PLK1-associated proteins in mitotically arrested human cells: anti-HA pull-down of endogenously tagged PLK1 versus control pull-down (rows 1–266 of 533)

PLK1 is a serine/threonine kinase that drives mitotic entry, centrosome maturation, kinetochore function and cytokinesis. Its polo-box domain docks onto phosphorylated motifs in its partners. Here the endogenous PLK1 gene carried a triple HA tag, and cells were arrested in mitosis with the microtubule poison nocodazole and treated with the ATP-competitive PLK1 inhibitor BI-2536, which keeps the kinase bound to its substrates. Anti-HA pull-downs from these cells were compared with anti-HA pull-downs from control cells lacking the tagged bait.

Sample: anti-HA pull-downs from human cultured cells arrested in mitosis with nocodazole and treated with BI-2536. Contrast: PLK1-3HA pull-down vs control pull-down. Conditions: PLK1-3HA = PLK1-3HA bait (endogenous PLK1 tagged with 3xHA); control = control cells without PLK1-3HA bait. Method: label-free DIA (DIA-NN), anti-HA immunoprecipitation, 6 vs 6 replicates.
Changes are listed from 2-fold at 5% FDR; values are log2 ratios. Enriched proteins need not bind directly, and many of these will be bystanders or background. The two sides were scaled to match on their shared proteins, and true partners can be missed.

Of 4323 proteins compared, 533 were enriched.

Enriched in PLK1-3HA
* C1orf226, Uncharacterized protein C1orf226 [A1L170]	+6.6, 6/6 agree
* CDC25C, M-phase inducer phosphatase 3 [P30307]	+6.4, 6/6 agree
* BICD2, Protein bicaudal D homolog 2 [Q8TD16]	+6.0, 6/6 agree
* DBR1, Lariat debranching enzyme [Q9UK59]	+5.9, 6/6 agree
* PLK1, Serine/threonine-protein kinase PLK1 [P53350]	+5.7, 6/6 agree
* MAVS, Mitochondrial antiviral-signaling protein [Q7Z434]	+5.6, 6/6 agree
* NOS1AP, Carboxyl-terminal PDZ ligand of neuronal nitric oxide synthase protein [O75052]	+5.4, 6/6 agree
* SATB2, DNA-binding protein SATB2 [Q9UPW6]	+5.4, 6/6 agree
* TBK1, Serine/threonine-protein kinase TBK1 [Q9UHD2]	+5.4, 6/6 agree
* STXBP4, Syntaxin-binding protein 4 [Q6ZWJ1]	+5.3, 6/6 agree
* CENPU, Centromere protein U [Q71F23]	+5.2, 6/6 agree
* CENPH, Centromere protein H [Q9H3R5]	+5.1, 6/6 agree
* ERCC1, DNA excision repair protein ERCC-1 [P07992]	+5.1, 6/6 agree
* DYRK1A, Dual specificity tyrosine-phosphorylation-regulated kinase 1A [Q13627]	+5.1, 6/6 agree
* ANKRD28, Serine/threonine-protein phosphatase 6 regulatory ankyrin repeat subunit A [O15084]	+5.1, 6/6 agree
* FAF1, FAS-associated factor 1 [Q9UNN5]	+5.0, 5/5 agree
* NUP214, Nuclear pore complex protein Nup214 [P35658]	+5.0, 6/6 agree
* ERCC6L, DNA excision repair protein ERCC-6-like [Q2NKX8]	+5.0, 6/6 agree
* DVL2, Segment polarity protein dishevelled homolog DVL-2 [O14641]	+5.0, 6/6 agree
* SLC30A5, Proton-coupled zinc antiporter SLC30A5 [Q8TAD4]	+4.9, 6/6 agree
* PPP6C, Serine/threonine-protein phosphatase 6 catalytic subunit [O00743]	+4.9, 6/6 agree
* ZC3HC1, Zinc finger C3HC-type protein 1 [Q86WB0]	+4.8, 6/6 agree
* TMF1, TATA element modulatory factor [P82094]	+4.8, 6/6 agree
* PRRC1, Protein PRRC1 [Q96M27]	+4.8, 6/6 agree
* BORA, Protein aurora borealis [Q6PGQ7]	+4.8, 6/6 agree
* TANK, TRAF family member-associated NF-kappa-B activator [Q92844]	+4.7, 6/6 agree
* CENPQ, Centromere protein Q [Q7L2Z9]	+4.7, 6/6 agree
* BAG3, BAG family molecular chaperone regulator 3 [O95817]	+4.6, 6/6 agree
* PPP6R1, Serine/threonine-protein phosphatase 6 regulatory subunit 1 [Q9UPN7]	+4.6, 6/6 agree
* MAGI1, Membrane-associated guanylate kinase, WW and PDZ domain-containing protein 1 [Q96QZ7]	+4.6, 6/6 agree
* CENPP, Centromere protein P [Q6IPU0]	+4.6, 6/6 agree
* DDI2, Protein DDI1 homolog 2 [Q5TDH0]	+4.5, 6/6 agree
* CENPO, Centromere protein O [Q9BU64]	+4.5, 6/6 agree
* NUP88, Nuclear pore complex protein Nup88 [Q99567]	+4.5, 6/6 agree
* MUS81, Structure-specific endonuclease subunit MUS81 [Q96NY9]	+4.5, 6/6 agree
* CENPN, Centromere protein N [Q96H22]	+4.4, 6/6 agree
* CENPW, Centromere protein W [Q5EE01]	+4.4, 6/6 agree
* KAT8, Histone acetyltransferase KAT8 [Q9H7Z6]	+4.4, 6/6 agree
* PRC1, Protein regulator of cytokinesis 1 [O43663]	+4.3, 6/6 agree
* PABIR2, PABIR family member 2 [Q7Z309]	+4.2, 6/6 agree
* SLX4IP, Protein SLX4IP [Q5VYV7]	+4.2, 6/6 agree
* FARP1, FERM, ARHGEF and pleckstrin domain-containing protein 1 [Q9Y4F1]	+4.2, 6/6 agree
* NUP62, Nuclear pore glycoprotein p62 [P37198]	+4.2, 6/6 agree
* ATAD2, ATPase family AAA domain-containing protein 2 [Q6PL18]	+4.2, 6/6 agree
* SPAG5, Sperm-associated antigen 5 [Q96R06]	+4.1, 6/6 agree
* SPAG9, C-Jun-amino-terminal kinase-interacting protein 4 [O60271]	+4.1, 6/6 agree
* PPP6R3, Serine/threonine-protein phosphatase 6 regulatory subunit 3 [Q5H9R7]	+4.1, 6/6 agree
* CENPT, Centromere protein T [Q96BT3]	+4.0, 6/6 agree
* NUP155, Nuclear pore complex protein Nup155 [O75694]	+4.0, 6/6 agree
* EPS15, Epidermal growth factor receptor substrate 15 [P42566]	+4.0, 6/6 agree
* RAB11FIP1, Rab11 family-interacting protein 1 [Q6WKZ4]	+4.0, 6/6 agree
* SLX1A, Structure-specific endonuclease subunit SLX1 [Q9BQ83]	+4.0, 6/6 agree
* PASK, PAS domain-containing serine/threonine-protein kinase [Q96RG2]	+3.9, 6/6 agree
* ANKRD52, Serine/threonine-protein phosphatase 6 regulatory ankyrin repeat subunit C [Q8NB46]	+3.9, 6/6 agree
* PKMYT1, Membrane-associated tyrosine- and threonine-specific cdc2-inhibitory kinase [Q99640]	+3.9, 6/6 agree
* FRMD5, FERM domain-containing protein 5 [Q7Z6J6]	+3.9, 6/6 agree
* MSL1, Male-specific lethal 1 homolog [Q68DK7]	+3.9, 6/6 agree
* EME1, Structure-specific endonuclease subunit EME1 [Q96AY2]	+3.9, 6/6 agree
* MSL2, E3 ubiquitin-protein ligase MSL2 [Q9HCI7]	+3.8, 6/6 agree
* KIF24, Kinesin-like protein KIF24 [Q5T7B8]	+3.8, 6/6 agree
* CENPI, Centromere protein I [Q92674]	+3.8, 6/6 agree
* CDC42EP1, Cdc42 effector protein 1 [Q00587]	+3.8, 6/6 agree
* DCAF11, DDB1- and CUL4-associated factor 11 [Q8TEB1]	+3.7, 6/6 agree
* LIN54, Protein lin-54 homolog [Q6MZP7]	+3.7, 6/6 agree
* TNK1, Non-receptor tyrosine-protein kinase TNK1 [Q13470]	+3.6, 6/6 agree
* CENPL, Centromere protein L [Q8N0S6]	+3.6, 6/6 agree
* STK3, Serine/threonine-protein kinase 3 [Q13188]	+3.6, 6/6 agree
* AP4E1, AP-4 complex subunit epsilon-1 [Q9UPM8]	+3.6, 6/6 agree
* PPP6R2, Serine/threonine-protein phosphatase 6 regulatory subunit 2 [O75170]	+3.5, 6/6 agree
* PPRC1, Peroxisome proliferator-activated receptor gamma coactivator-related protein 1 [Q5VV67]	+3.5, 6/6 agree
* MICAL3, [F-actin]-monooxygenase MICAL3 [Q7RTP6]	+3.5, 6/6 agree
* NACC1, Nucleus accumbens-associated protein 1 [Q96RE7]	+3.5, 6/6 agree
* ERCC4, DNA repair endonuclease XPF [Q92889]	+3.5, 6/6 agree
* MSANTD4, Myb/SANT-like DNA-binding domain-containing protein 4 [Q8NCY6]	+3.5, 6/6 agree
* ACBD5, Acyl-CoA-binding domain-containing protein 5 [Q5T8D3]	+3.4, 6/6 agree
* WDR47, WD repeat-containing protein 47 [O94967]	+3.4, 6/6 agree
* SLC30A6, Zinc transporter 6 [Q6NXT4]	+3.4, 6/6 agree
* MTUS1, Microtubule-associated tumor suppressor 1 [Q9ULD2]	+3.4, 6/6 agree
* IL17RA, Interleukin-17 receptor A [Q96F46]	+3.4, 6/6 agree
* MARCHF7, E3 ubiquitin-protein ligase MARCHF7 [Q9H992]	+3.4, 6/6 agree
* DCAF7, DDB1- and CUL4-associated factor 7 [P61962]	+3.3, 6/6 agree
* MYC, Myc proto-oncogene protein [P01106]	+3.3, 6/6 agree
* RANBP2, E3 SUMO-protein ligase RanBP2 [P49792]	+3.3, 6/6 agree
* PTPN14, Tyrosine-protein phosphatase non-receptor type 14 [Q15678]	+3.3, 6/6 agree
* FARP2, FERM, ARHGEF and pleckstrin domain-containing protein 2 [O94887]	+3.3, 6/6 agree
* MED13L, Mediator of RNA polymerase II transcription subunit 13-like [Q71F56]	+3.2, 6/6 agree
* NEDD1, Protein NEDD1 [Q8NHV4]	+3.2, 6/6 agree
* MASTL, Serine/threonine-protein kinase greatwall [Q96GX5]	+3.1, 6/6 agree
* MAD2L2, Mitotic spindle assembly checkpoint protein MAD2B [Q9UI95]	+3.1, 6/6 agree
* OSBPL6, Oxysterol-binding protein-related protein 6 [Q9BZF3]	+3.1, 6/6 agree
* MAX, Protein max [P61244]	+3.0, 6/6 agree
* MRTFB, Myocardin-related transcription factor B [Q9ULH7]	+3.0, 6/6 agree
* KNSTRN, Small kinetochore-associated protein [Q9Y448]	+3.0, 6/6 agree
* TMEM209, Transmembrane protein 209 [Q96SK2]	+3.0, 6/6 agree
* ARHGAP5, Rho GTPase-activating protein 5 [Q13017]	+3.0, 6/6 agree
* PXN, Paxillin [P49023]	+3.0, 6/6 agree
* TP53BP1, TP53-binding protein 1 [Q12888]	+3.0, 6/6 agree
* CENPM, Centromere protein M [Q9NSP4]	+3.0, 6/6 agree
* CDK8, Cyclin-dependent kinase 8 [P49336]	+3.0, 6/6 agree
* CENPK, Centromere protein K [Q9BS16]	+2.9, 6/6 agree
* CENPS, Centromere protein S [Q8N2Z9]	+2.9, 6/6 agree
* LIN9, Protein lin-9 homolog [Q5TKA1]	+2.9, 6/6 agree
* CCDC6, Coiled-coil domain-containing protein 6 [Q16204]	+2.9, 6/6 agree
* SIPA1L3, Signal-induced proliferation-associated 1-like protein 3 [O60292]	+2.9, 6/6 agree
* BUB1B, Mitotic checkpoint serine/threonine-protein kinase BUB1 beta [O60566]	+2.9, 6/6 agree
* MPHOSPH9, M-phase phosphoprotein 9 [Q99550]	+2.9, 6/6 agree
* CIZ1, Cip1-interacting zinc finger protein [Q9ULV3]	+2.9, 6/6 agree
* MED8, Mediator of RNA polymerase II transcription subunit 8 [Q96G25]	+2.9, 6/6 agree
* DCAF1, DDB1- and CUL4-associated factor 1 [Q9Y4B6]	+2.9, 6/6 agree
* SCAI, Protein SCAI [Q8N9R8]	+2.9, 6/6 agree
* RAI14, Ankycorbin [Q9P0K7]	+2.9, 6/6 agree
* BICD1, Protein bicaudal D homolog 1 [Q96G01]	+2.8, 6/6 agree
* MED12, Mediator of RNA polymerase II transcription subunit 12 [Q93074]	+2.8, 6/6 agree
* SIPA1L1, Signal-induced proliferation-associated 1-like protein 1 [O43166]	+2.8, 6/6 agree
* MED1, Mediator of RNA polymerase II transcription subunit 1 [Q15648]	+2.8, 6/6 agree
* AP4M1, AP-4 complex subunit mu-1 [O00189]	+2.8, 6/6 agree
* LZTS2, Leucine zipper putative tumor suppressor 2 [Q9BRK4]	+2.8, 6/6 agree
* MED15, Mediator of RNA polymerase II transcription subunit 15 [Q96RN5]	+2.8, 6/6 agree
* SUMO1, Small ubiquitin-related modifier 1 [P63165]	+2.8, 6/6 agree
* MSL3B, MSL complex subunit 3B [P0C860]	+2.8, 6/6 agree
* MED14, Mediator of RNA polymerase II transcription subunit 14 [O60244]	+2.8, 6/6 agree
* MED6, Mediator of RNA polymerase II transcription subunit 6 [O75586]	+2.7, 6/6 agree
* KMT2A, Histone-lysine N-methyltransferase 2A [Q03164]	+2.7, 6/6 agree
* CCDC9B, Coiled-coil domain-containing protein 9B [Q6ZUT6]	+2.7, 6/6 agree
* CHD8, Chromodomain-helicase-DNA-binding protein 8 [Q9HCK8]	+2.7, 6/6 agree
* UBE4B, Ubiquitin conjugation factor E4 B [O95155]	+2.7, 6/6 agree
* TSC2, Tuberin [P49815]	+2.7, 6/6 agree
* ASH2L, Set1/Ash2 histone methyltransferase complex subunit ASH2 [Q9UBL3]	+2.7, 6/6 agree
* FAAP24, Fanconi anemia core complex-associated protein 24 [Q9BTP7]	+2.7, 6/6 agree
* CEP85, Centrosomal protein of 85 kDa [Q6P2H3]	+2.7, 6/6 agree
* MED4, Mediator of RNA polymerase II transcription subunit 4 [Q9NPJ6]	+2.7, 6/6 agree
* MTMR3, Phosphatidylinositol-3,5-bisphosphate 3-phosphatase MTMR3 [Q13615]	+2.6, 6/6 agree
* RBBP5, Retinoblastoma-binding protein 5 [Q15291]	+2.6, 6/6 agree
* TATDN2, 3'-5' RNA nuclease TATDN2 [Q93075]	+2.6, 6/6 agree
* MED17, Mediator of RNA polymerase II transcription subunit 17 [Q9NVC6]	+2.6, 6/6 agree
* HIRA, Protein HIRA [P54198]	+2.6, 6/6 agree
* MED20, Mediator of RNA polymerase II transcription subunit 20 [Q9H944]	+2.6, 6/6 agree
* HAUS5, HAUS augmin-like complex subunit 5 [O94927]	+2.6, 6/6 agree
* MED27, Mediator of RNA polymerase II transcription subunit 27 [Q6P2C8]	+2.6, 6/6 agree
* DDN, Dendrin [O94850]	+2.6, 6/6 agree
* PACSIN2, Protein kinase C and casein kinase substrate in neurons protein 2 [Q9UNF0]	+2.6, 6/6 agree
* EPS15L1, Epidermal growth factor receptor substrate 15-like 1 [Q9UBC2]	+2.5, 6/6 agree
* HAUS3, HAUS augmin-like complex subunit 3 [Q68CZ6]	+2.5, 6/6 agree
* OBI1, ORC ubiquitin ligase 1 [Q5W0B1]	+2.5, 6/6 agree
* PRKAR1A, cAMP-dependent protein kinase type I-alpha regulatory subunit [P10644]	+2.5, 6/6 agree
* LRP1B, Low-density lipoprotein receptor-related protein 1B [Q9NZR2]	+2.5, 6/6 agree
* MAPKAP1, Target of rapamycin complex 2 subunit MAPKAP1 [Q9BPZ7]	+2.5, 6/6 agree
* ANAPC1, Anaphase-promoting complex subunit 1 [Q9H1A4]	+2.5, 6/6 agree
* GTSE1, G2 and S phase-expressed protein 1 [Q9NYZ3]	+2.5, 6/6 agree
* MED24, Mediator of RNA polymerase II transcription subunit 24 [O75448]	+2.5, 6/6 agree
* MED23, Mediator of RNA polymerase II transcription subunit 23 [Q9ULK4]	+2.5, 6/6 agree
* HAUS2, HAUS augmin-like complex subunit 2 [Q9NVX0]	+2.5, 6/6 agree
* UBE2I, SUMO-conjugating enzyme UBC9 [P63279]	+2.5, 6/6 agree
* IKZF5, Zinc finger protein Pegasus [Q9H5V7]	+2.4, 6/6 agree
* SUGT1, Protein SGT1 homolog [Q9Y2Z0]	+2.4, 6/6 agree
* SLX4, Structure-specific endonuclease subunit SLX4 [Q8IY92]	+2.4, 6/6 agree
* PPIP5K2, Inositol hexakisphosphate and diphosphoinositol-pentakisphosphate kinase 2 [O43314]	+2.4, 6/6 agree
* CAB39, Calcium-binding protein 39 [Q9Y376]	+2.4, 6/6 agree
* ARHGAP35, Rho GTPase-activating protein 35 [Q9NRY4]	+2.4, 6/6 agree
* RANGAP1, Ran GTPase-activating protein 1 [P46060]	+2.4, 6/6 agree
* PRR5, Proline-rich protein 5 [P85299]	+2.4, 6/6 agree

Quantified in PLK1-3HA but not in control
* RAI1, Retinoic acid-induced protein 1 [Q7Z5J4]	6/6 replicates
* KAZN, Kazrin [Q674X7]	6/6 replicates
* ARHGEF4, Rho guanine nucleotide exchange factor 4 [Q9NR80]	6/6 replicates
* LIN37, Protein lin-37 homolog [Q96GY3]	6/6 replicates
* FOXM1, Forkhead box protein M1 [Q08050]	6/6 replicates
* KALRN, Kalirin [O60229]	6/6 replicates
* WEE1, Wee1-like protein kinase [P30291]	6/6 replicates
* TRIO, Triple functional domain protein [O75962]	6/6 replicates
* MYBL1, Myb-related protein A [P10243]	6/6 replicates
* IRS2, Insulin receptor substrate 2 [Q9Y4H2]	6/6 replicates
* SREBF1, Sterol regulatory element-binding protein 1 [P36956]	6/6 replicates
* TNS1, Tensin-1 [Q9HBL0]	6/6 replicates
* ETV6, Transcription factor ETV6 [P41212]	6/6 replicates
* ZFHX3, Zinc finger homeobox protein 3 [Q15911]	6/6 replicates
* FAM117A, Protein FAM117A [Q9C073]	6/6 replicates
* SOS1, Son of sevenless homolog 1 [Q07889]	6/6 replicates
* ANKRD44, Serine/threonine-protein phosphatase 6 regulatory ankyrin repeat subunit B [Q8N8A2]	6/6 replicates
* DUSP16, Dual specificity protein phosphatase 16 [Q9BY84]	6/6 replicates
* RFX7, DNA-binding protein RFX7 [Q2KHR2]	6/6 replicates
* CHD6, Chromodomain-helicase-DNA-binding protein 6 [Q8TD26]	6/6 replicates
* UBL7, Ubiquitin-like protein 7 [Q96S82]	6/6 replicates
* MAPK7, Mitogen-activated protein kinase 7 [Q13164]	6/6 replicates
* RASSF1, Ras association domain-containing protein 1 [Q9NS23]	6/6 replicates
* DNMT3A, DNA (cytosine-5)-methyltransferase 3A [Q9Y6K1]	6/6 replicates
* PANK2, Pantothenate kinase 2, mitochondrial [Q9BZ23]	6/6 replicates
* TRAK2, Trafficking kinesin-binding protein 2 [O60296]	6/6 replicates
* RNF115, E3 ubiquitin-protein ligase RNF115 [Q9Y4L5]	6/6 replicates
* DVL3, Segment polarity protein dishevelled homolog DVL-3 [Q92997]	6/6 replicates
* DENND2B, DENN domain-containing protein 2B [P78524]	6/6 replicates
* FOXO3, Forkhead box protein O3 [O43524]	6/6 replicates
* EIF4G3, Eukaryotic translation initiation factor 4 gamma 3 [O43432]	6/6 replicates
* TICRR, Treslin [Q7Z2Z1]	6/6 replicates
* AP4B1, AP-4 complex subunit beta-1 [Q9Y6B7]	6/6 replicates
* STK11, Serine/threonine-protein kinase STK11 [Q15831]	6/6 replicates
* SYNJ1, Synaptojanin-1 [O43426]	6/6 replicates
* MSANTD7, Myb/SANT-like DNA-binding domain-containing protein 7 [A0A1W2PQ72]	6/6 replicates
* STRADA, STE20-related kinase adapter protein alpha [Q7RTN6]	6/6 replicates
* PALB2, Partner and localizer of BRCA2 [Q86YC2]	6/6 replicates
* ANK1, Ankyrin-1 [P16157]	6/6 replicates
* IKBKE, Inhibitor of nuclear factor kappa-B kinase subunit epsilon [Q14164]	6/6 replicates
* TRAF5, TNF receptor-associated factor 5 [O00463]	6/6 replicates
* ATG2B, Autophagy-related protein 2 homolog B [Q96BY7]	6/6 replicates
* MIER2, Mesoderm induction early response protein 2 [Q8N344]	6/6 replicates
* PEAK1, Inactive tyrosine-protein kinase PEAK1 [Q9H792]	6/6 replicates
* RFX5, DNA-binding protein RFX5 [P48382]	6/6 replicates
* FBXO5, F-box only protein 5 [Q9UKT4]	6/6 replicates
* RGPD5, RANBP2-like and GRIP domain-containing protein 5/6 [Q99666]	6/6 replicates
* SSH1, Protein phosphatase Slingshot homolog 1 [Q8WYL5]	6/6 replicates
* HSPB8, Heat shock protein beta-8 [Q9UJY1]	6/6 replicates
* CIC, Protein capicua homolog [Q96RK0]	6/6 replicates
* TESMIN, Tesmin [Q9Y4I5]	6/6 replicates
* CCDC14, Coiled-coil domain-containing protein 14 [Q49A88]	6/6 replicates
* CECR2, Chromatin remodeling regulator CECR2 [Q9BXF3]	6/6 replicates
* TTC13, Tetratricopeptide repeat protein 13 [Q8NBP0]	6/6 replicates
* ABLIM1, Actin-binding LIM protein 1 [O14639]	6/6 replicates
* FBF1, Fas-binding factor 1 [Q8TES7]	6/6 replicates
* GLCCI1, Glucocorticoid-induced transcript 1 protein [Q86VQ1]	6/6 replicates
* SH3RF2, E3 ubiquitin-protein ligase SH3RF2 [Q8TEC5]	6/6 replicates
* CTDSPL2, CTD small phosphatase-like protein 2 [Q05D32]	6/6 replicates
* PLEKHG1, Pleckstrin homology domain-containing family G member 1 [Q9ULL1]	6/6 replicates
* ATXN1L, Ataxin-1-like [P0C7T5]	6/6 replicates
* AKAP13, A-kinase anchor protein 13 [Q12802]	6/6 replicates
* ANKRA2, Ankyrin repeat family A protein 2 [Q9H9E1]	6/6 replicates
* PLAGL2, Zinc finger protein PLAGL2 [Q9UPG8]	6/6 replicates
* ARHGAP21, Rho GTPase-activating protein 21 [Q5T5U3]	6/6 replicates
* DENND4A, C-myc promoter-binding protein [Q7Z401]	6/6 replicates
* TMEM131, Transmembrane protein 131 [Q92545]	6/6 replicates
* BMP2K, BMP-2-inducible protein kinase [Q9NSY1]	6/6 replicates
* RASSF3, Ras association domain-containing protein 3 [Q86WH2]	6/6 replicates
* ARHGAP11A, Rho GTPase-activating protein 11A [Q6P4F7]	6/6 replicates
* FOSL2, Fos-related antigen 2 [P15408]	6/6 replicates
* ATXN1, Ataxin-1 [P54253]	6/6 replicates
* TRAK1, Trafficking kinesin-binding protein 1 [Q9UPV9]	6/6 replicates
* LCA5, Lebercilin [Q86VQ0]	6/6 replicates
* RAD54L2, Helicase ARIP4 [Q9Y4B4]	6/6 replicates
* PRF1, Perforin-1 [P14222]	6/6 replicates
* CPEB4, Cytoplasmic polyadenylation element-binding protein 4 [Q17RY0]	6/6 replicates
* USP28, Ubiquitin carboxyl-terminal hydrolase 28 [Q96RU2]	6/6 replicates
* LZTS1, Leucine zipper putative tumor suppressor 1 [Q9Y250]	5/6 replicates
* FBRSL1, Fibrosin-1-like protein [Q9HCM7]	6/6 replicates
* CUEDC1, CUE domain-containing protein 1 [Q9NWM3]	6/6 replicates
* SCYL3, Protein-associating with the carboxyl-terminal domain of ezrin [Q8IZE3]	6/6 replicates
* SREBF2, Sterol regulatory element-binding protein 2 [Q12772]	6/6 replicates
* CDK19, Cyclin-dependent kinase 19 [Q9BWU1]	6/6 replicates
* IGSF9, Protein turtle homolog A [Q9P2J2]	6/6 replicates
* BARD1, BRCA1-associated RING domain protein 1 [Q99728]	5/6 replicates
* LTN1, E3 ubiquitin-protein ligase listerin [O94822]	6/6 replicates
* MTSS2, Protein MTSS 2 [Q765P7]	6/6 replicates
* BCL9, B-cell CLL/lymphoma 9 protein [O00512]	6/6 replicates
* IKZF4, Zinc finger protein Eos [Q9H2S9]	6/6 replicates
* RAB15, Ras-related protein Rab-15 [P59190]	6/6 replicates
* KAT14, Cysteine-rich protein 2-binding protein [Q9H8E8]	6/6 replicates
* TMCO3, Transmembrane and coiled-coil domain-containing protein 3 [Q6UWJ1]	6/6 replicates
* EIF4ENIF1, Eukaryotic translation initiation factor 4E transporter [Q9NRA8]	6/6 replicates
* MBIP, MAP3K12-binding inhibitory protein 1 [Q9NS73]	6/6 replicates
* WDR62, WD repeat-containing protein 62 [O43379]	5/6 replicates
* GPS2, G protein pathway suppressor 2 [Q13227]	5/6 replicates
* FZR1, Fizzy-related protein homolog [Q9UM11]	6/6 replicates
* AMOTL1, Angiomotin-like protein 1 [Q8IY63]	6/6 replicates
* MED26, Mediator of RNA polymerase II transcription subunit 26 [O95402]	6/6 replicates
* PRKAR1B, cAMP-dependent protein kinase type I-beta regulatory subunit [P31321]	6/6 replicates
* TMED8, Protein TMED8 [Q6PL24]	5/6 replicates
* MTMR14, Phosphatidylinositol-3,5-bisphosphate 3-phosphatase MTMR14 [Q8NCE2]	6/6 replicates
* BLZF1, Golgin-45 [Q9H2G9]	6/6 replicates
* CCNF, Cyclin-F [P41002]	6/6 replicates

Enriched alongside PLK1 are established partners and substrates: its activator BORA, the mitotic-entry regulators CDC25C and WEE1, the kinetochore docking protein CENPU with CENPH and CENPQ, ERCC6L (PICH), and the PP6 phosphatase complex (PPP6C, PPP6R1, ANKRD28). FOXM1, LIN37 and MYBL1, which control G2/M gene expression, also appear, as does an innate-immune signalling group (MAVS, TBK1, IKBKE, TANK). Proteins listed as found only with the bait were not detected in the control pull-downs, so their fold changes are not meaningful estimates.